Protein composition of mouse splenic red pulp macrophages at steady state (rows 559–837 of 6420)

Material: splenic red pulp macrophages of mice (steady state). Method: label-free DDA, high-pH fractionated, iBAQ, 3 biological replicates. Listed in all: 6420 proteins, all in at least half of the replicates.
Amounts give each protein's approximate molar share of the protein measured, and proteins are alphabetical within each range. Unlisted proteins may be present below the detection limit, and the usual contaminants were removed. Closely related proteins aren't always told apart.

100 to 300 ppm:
- Abcg3, ATP-binding cassette sub-family G member 3
- Abhd12, Lysophosphatidylserine lipase ABHD12
- Abhd14b, Putative protein-lysine deacylase ABHD14B
- Acadsb, Short/branched chain specific acyl-CoA dehydrogenase, mitochondrial
- Acadvl, Very long-chain specific acyl-CoA dehydrogenase, mitochondrial
- Actn4, Alpha-actinin-4
- Ada, Adenosine deaminase
- Adpgk, ADP-dependent glucokinase
- Ak3, GTP:AMP phosphotransferase AK3, mitochondrial
- Aldh3a2, Aldehyde dehydrogenase family 3 member A2
- Aldh3b1, Aldehyde dehydrogenase family 3 member B1
- Alox5ap, Arachidonate 5-lipoxygenase-activating protein
- Alyref, THO complex subunit 4
- Anp32b, Acidic leucine-rich nuclear phosphoprotein 32 family member B
- Anxa1, Annexin A1
- Anxa3, Annexin A3
- Anxa4, Annexin A4
- Anxa7, Annexin A7
- Ap2a2, AP-2 complex subunit alpha-2
- Ap2m1, AP-2 complex subunit mu
- Apoe, Apolipoprotein E
- Arf4, ADP-ribosylation factor 4
- Arhgdib, Rho GDP-dissociation inhibitor 2
- Asrgl1, Isoaspartyl peptidase/L-asparaginase
- Atp2a2, Sarcoplasmic/endoplasmic reticulum calcium ATPase 2
- Atp6v0c, V-type proton ATPase 16 kDa proteolipid subunit c
- Atp6v1c1, V-type proton ATPase subunit C 1
- Atp6v1f, V-type proton ATPase subunit F
- Bcap31, B-cell receptor-associated protein 31
- C1qb, Complement C1q subcomponent subunit B
- C1qc, Complement C1q subcomponent subunit C
- Calu, Calumenin
- Capg, Macrophage-capping protein
- Cbx1, Chromobox protein homolog 1
- Cct2, T-complex protein 1 subunit beta
- Cct3, T-complex protein 1 subunit gamma
- Cct4, T-complex protein 1 subunit delta
- Cct5, T-complex protein 1 subunit epsilon
- Cct6a, T-complex protein 1 subunit zeta
- Cct7, T-complex protein 1 subunit eta
- Cct8, T-complex protein 1 subunit theta
- Cd180, CD180 antigen
- Cd38, ADP-ribosyl cyclase/cyclic ADP-ribose hydrolase 1
- Cdipt, CDP-diacylglycerol--inositol 3-phosphatidyltransferase
- Chchd3, MICOS complex subunit Mic19
- Chmp4b, Charged multivesicular body protein 4b
- Cltb, Clathrin light chain B
- Cmbl, Carboxymethylenebutenolidase homolog
- Cnpy2, Protein canopy homolog 2
- Comt, Catechol O-methyltransferase
- Copz1, Coatomer subunit zeta-1
- Creb1, Cyclic AMP-responsive element-binding protein 1
- Crip1, Cysteine-rich protein 1
- Csk, Tyrosine-protein kinase CSK
- Ctsl, Procathepsin L
- Cybb, NADPH oxidase 2
- Cybc1, Cytochrome b-245 chaperone 1
- Cyria, CYFIP-related Rac1 interactor A
- Dars1, Aspartate--tRNA ligase, cytoplasmic
- Dazap1, DAZ-associated protein 1
- Dbnl, Drebrin-like protein
- Ddx3y, ATP-dependent RNA helicase DDX3Y
- Decr1, 2,4-dienoyl-CoA reductase [(3E)-enoyl-CoA-producing], mitochondrial
- Dhx9, ATP-dependent RNA helicase A
- Dmac2l, ATP synthase subunit s, mitochondrial
- Dnajb11, DnaJ homolog subfamily B member 11
- Dnajc3, DnaJ homolog subfamily C member 3
- Dnm2, Dynamin-2
- Dock2, Dedicator of cytokinesis protein 2
- Dock8, Dedicator of cytokinesis protein 8
- Dpm3, Dolichol-phosphate mannosyltransferase subunit 3
- Dpysl2, Dihydropyrimidinase-related protein 2
- Dynlrb1, Dynein light chain roadblock-type 1
- Ebp, 3-beta-hydroxysteroid-Delta(8),Delta(7)-isomerase
- Eef1b, Elongation factor 1-beta
- Ehd4, EH domain-containing protein 4
- Eif2s1, Eukaryotic translation initiation factor 2 subunit 1
- Eif2s3x, Eukaryotic translation initiation factor 2 subunit 3, X-linked
- Eif4a3, Eukaryotic initiation factor 4A-III
- Eif6, Eukaryotic translation initiation factor 6
- Elmo1, Engulfment and cell motility protein 1
- Eloc, Elongin-C
- Ermp1, Endoplasmic reticulum metallopeptidase 1
- Etfdh, Electron transfer flavoprotein-ubiquinone oxidoreductase, mitochondrial
- Ezr, Ezrin
- Fbl, rRNA 2'-O-methyltransferase fibrillarin
- Fcgrt, IgG receptor FcRn large subunit p51
- Fcn1, Ficolin-1
- Fgr, Tyrosine-protein kinase Fgr
- Fh, Fumarate hydratase, mitochondrial
- Fis1, Mitochondrial fission 1 protein
- Fkbp3, Peptidyl-prolyl cis-trans isomerase FKBP3
- Gatd3, Glutamine amidotransferase-like class 1 domain-containing protein 3, mitochondrial
- Glod4, Glyoxalase domain-containing protein 4
- Gm20425
- Gm20431, Predicted gene 20431
- Gns, N-acetylglucosamine-6-sulfatase
- Gpi, Glucose-6-phosphate isomerase
- Gpx4, Phospholipid hydroperoxide glutathione peroxidase GPX4
- Grpel1, GrpE protein homolog 1, mitochondrial
- Gsn, Gelsolin
- Gstp1/Gstp2, Glutathione S-transferase P 1
- H2-DMa, Class II histocompatibility antigen, M alpha chain
- H2-DMb2, H2-M beta 2
- H2-Eb1, H-2 class II histocompatibility antigen, E-B beta chain
- H2-K1, H-2 class I histocompatibility antigen, K-B alpha chain
- Hck, Tyrosine-protein kinase HCK
- Hdgf, Hepatoma-derived growth factor
- Hmga1, High mobility group protein HMG-I/HMG-Y
- Hnrnpul1, Heterogeneous nuclear ribonucleoprotein U-like protein 1
- Hpcal1, Hippocalcin-like protein 1
- Hpgd, 15-hydroxyprostaglandin dehydrogenase [NAD(+)]
- Hsd17b8, (3R)-3-hydroxyacyl-CoA dehydrogenase
- Hspa4, Heat shock 70 kDa protein 4
- Htatip2, Protein HTATIP2
- Hyou1, Hypoxia up-regulated protein 1
- Ifi204
- Ifi47, GTP-binding protein
- Ifitm3, Interferon-induced transmembrane protein 3
- Igf2, Insulin-like growth factor 2
- Ighv1-42, Immunoglobulin heavy variable V1-42
- Igkc, Immunoglobulin kappa constant
- Igkv1-122, Immunoglobulin kappa chain variable 1-122
- Il16, Pro-interleukin-16
- Immt, MICOS complex subunit Mic60
- Impa1, Inositol monophosphatase 1
- Isg15, Ubiquitin-like protein ISG15
- Isoc1, Isochorismatase domain-containing protein 1
- Kgd4, Alpha-ketoglutarate dehydrogenase component 4
- Kpnb1, Importin subunit beta-1
- Lamp2, Lysosome-associated membrane glycoprotein 2
- Lamtor1, Ragulator complex protein LAMTOR1
- Lamtor2, Ragulator complex protein LAMTOR2
- Lasp1, LIM and SH3 domain protein 1
- Lman2, Vesicular integral-membrane protein VIP36
- Lpcat2, Lysophosphatidylcholine acyltransferase 2
- Lrrc25, Leucine-rich repeat-containing protein 25
- Lsm6, U6 snRNA-associated Sm-like protein LSm6
- Lta4h, Leukotriene A-4 hydrolase
- Luc7l2, Putative RNA-binding protein Luc7-like 2
- Magohb, Protein mago nashi homolog 2
- Man2b1, Lysosomal alpha-mannosidase
- Mapk1, Mitogen-activated protein kinase 1
- Mapk14, Mitogen-activated protein kinase 14
- Mapre1, Microtubule-associated protein RP/EB family member 1
- Mob1a/Mob1b, MOB kinase activator 1A
- Mpdu1, Mannose-P-dolichol utilization defect 1 protein
- Mpeg1, Macrophage-expressed gene 1 protein
- Mpo, Myeloperoxidase
- Mrpl12, Large ribosomal subunit protein bL12m
- Ms4a1, B-lymphocyte antigen CD20
- Mtch2, Mitochondrial carrier homolog 2
- Mtco2, Cytochrome c oxidase subunit 2
- Mydgf, Myeloid-derived growth factor
- Nagk, N-acetyl-D-glucosamine kinase
- Naglu, Alpha-N-acetylglucosaminidase
- Nampt, Nicotinamide phosphoribosyltransferase
- Napa, Alpha-soluble NSF attachment protein
- Ndufa10, NADH dehydrogenase [ubiquinone] 1 alpha subcomplex subunit 10, mitochondrial
- Ndufa2, NADH dehydrogenase [ubiquinone] 1 alpha subcomplex subunit 2
- Ndufa8, NADH dehydrogenase [ubiquinone] 1 alpha subcomplex subunit 8
- Ndufb5, NADH dehydrogenase [ubiquinone] 1 beta subcomplex subunit 5, mitochondrial
- Ndufb7, NADH dehydrogenase [ubiquinone] 1 beta subcomplex subunit 7
- Ndufs1, NADH-ubiquinone oxidoreductase 75 kDa subunit, mitochondrial
- Ndufs2, NADH dehydrogenase [ubiquinone] iron-sulfur protein 2, mitochondrial
- Ndufs3, NADH dehydrogenase [ubiquinone] iron-sulfur protein 3, mitochondrial
- Ndufs5, NADH dehydrogenase [ubiquinone] iron-sulfur protein 5
- Ndufv1, NADH dehydrogenase [ubiquinone] flavoprotein 1, mitochondrial
- Nherf1, Na(+)/H(+) exchange regulatory cofactor NHE-RF1
- Niban1, Protein Niban 1
- Nipsnap2, Protein NipSnap homolog 2
- Nop56, Nucleolar protein 56
- Nop58, Nucleolar protein 58
- Npl, N-acetylneuraminate lyase
- Nsf, Vesicle-fusing ATPase
- Nt5c, 5'(3')-deoxyribonucleotidase, cytosolic type
- Nucb1, Nucleobindin-1
- Otub1, Ubiquitin thioesterase OTUB1
- Pabpc1, Polyadenylate-binding protein 1
- Pals2, Protein PALS2
- Pcbd2, Pterin-4-alpha-carbinolamine dehydratase 2
- Pcca, Propionyl-CoA carboxylase alpha chain, mitochondrial
- Pccb, Propionyl-CoA carboxylase beta chain, mitochondrial
- Pdcd6ip, Programmed cell death 6-interacting protein
- Pdxk, Pyridoxal kinase
- Pgrmc2, Membrane-associated progesterone receptor component 2
- Pitpna, Phosphatidylinositol transfer protein alpha isoform
- Plbd2, Putative phospholipase B-like 2
- Plgrkt, Plasminogen receptor (KT)
- Pmm2, Phosphomannomutase 2
- Pon3, Serum paraoxonase/lactonase 3
- Por, NADPH--cytochrome P450 reductase
- Ppp2r1a, Serine/threonine-protein phosphatase 2A 65 kDa regulatory subunit A alpha isoform
- Ppt2, Lysosomal thioesterase PPT2
- Preb, Guanine nucleotide-exchange factor SEC12
- Psmb2, Proteasome subunit beta type-2
- Psmb4, Proteasome subunit beta type-4
- Ptbp1, Polypyrimidine tract-binding protein 1
- Ptbp3, Polypyrimidine tract-binding protein 3
- Pygb, Glycogen phosphorylase, brain form
- Pygl, Glycogen phosphorylase, liver form
- Pyhin1, Pyrin and HIN domain-containing protein 1
- Pzp, Pregnancy zone protein
- Qdpr, Dihydropteridine reductase
- Rab18, Ras-related protein Rab-18
- Rab1a, Ras-related protein Rab-1A
- Rab8b, Ras-related protein Rab-8B
- Ralb, Ras-related protein Ral-B
- Rbbp7, Histone-binding protein RBBP7
- Rbm8a, RNA-binding protein 8A
- Rbmxl1, RNA binding motif protein, X-linked-like-1
- Rnf181, E3 ubiquitin-protein ligase RNF181
- Rnpep, Aminopeptidase B
- Rpl10/Rpl10l, Large ribosomal subunit protein uL16
- Rpl17, Large ribosomal subunit protein uL22
- Rpl21, Large ribosomal subunit protein eL21
- Rpl32, Large ribosomal subunit protein eL32
- Rpl35a, Large ribosomal subunit protein eL33
- Rpl38, Large ribosomal subunit protein eL38
- Rps24, Small ribosomal subunit protein eS24
- Rps5, Small ribosomal subunit protein uS7
- Rrbp1, Ribosome-binding protein 1
- S100a13, Protein S100-A13
- Sacm1l, Phosphatidylinositol-3-phosphatase SAC1
- Sar1a, Small COPII coat GTPase SAR1A
- Sarnp, SAP domain-containing ribonucleoprotein
- Scarb2, Lysosome membrane protein 2
- Sec22b, Vesicle-trafficking protein SEC22b
- Sec61a1, Protein transport protein Sec61 subunit alpha isoform 1
- Sept2
- Septin7, Septin-7
- Septin9, Septin-9
- Sfxn3, Sideroflexin-3
- Sgpl1, Sphingosine-1-phosphate lyase 1
- Sh3glb1, Endophilin-B1
- Skap2, Src kinase-associated phosphoprotein 2
- Skp1, S-phase kinase-associated protein 1
- Snrnp70, U1 small nuclear ribonucleoprotein 70 kDa
- Snrpa1, U2 small nuclear ribonucleoprotein A'
- Snrpe, Small nuclear ribonucleoprotein E
- Snrpf, Small nuclear ribonucleoprotein F
- Snx3, Sorting nexin-3
- Snx5, Sorting nexin-5
- Spcs2, Signal peptidase complex subunit 2
- Spr, Sepiapterin reductase
- Sqor, Sulfide:quinone oxidoreductase, mitochondrial
- Sri, Sorcin
- Srsf2, Serine/arginine-rich splicing factor 2
- Srsf5, Serine/arginine-rich splicing factor 5
- Ssr1, Translocon-associated protein subunit alpha
- Stip1, Stress-induced-phosphoprotein 1
- Stx12, Syntaxin-12
- Sucla2, Succinate--CoA ligase [ADP-forming] subunit beta, mitochondrial
- Sumf1, Formylglycine-generating enzyme
- Sumo1, Small ubiquitin-related modifier 1
- Syk, Tyrosine-protein kinase SYK
- Syncrip, Heterogeneous nuclear ribonucleoprotein Q
- Tap2, Antigen peptide transporter 2
- Tbxas1, Thromboxane-A synthase
- Tcirg1, V-type proton ATPase subunit a
- Tcp1, T-complex protein 1 subunit alpha
- Timm13, Mitochondrial import inner membrane translocase subunit Tim13
- Tm9sf2, Transmembrane 9 superfamily member 2
- Tmed9, Transmembrane emp24 domain-containing protein 9
- Tmem65, Transmembrane protein 65
- Tmpo, Lamina-associated polypeptide 2, isoforms alpha/zeta
- Tnfaip8l2, Tumor necrosis factor alpha-induced protein 8-like protein 2
- Tor1aip1, Torsin-1A-interacting protein 1
- Tpm4, Tropomyosin alpha-4 chain
- Txndc17, Thioredoxin domain-containing protein 17
- U2af2, Splicing factor U2AF 65 kDa subunit
- Uba1, Ubiquitin-like modifier-activating enzyme 1
- Ube2i, SUMO-conjugating enzyme UBC9
- Ugp2, UTP--glucose-1-phosphate uridylyltransferase
- Vat1, Synaptic vesicle membrane protein VAT-1 homolog
- Vps26a, Vacuolar protein sorting-associated protein 26A
- Vps35, Vacuolar protein sorting-associated protein 35
- Vti1b, Vesicle transport through interaction with t-SNAREs homolog 1B
- Ybx1, Y-box-binding protein 1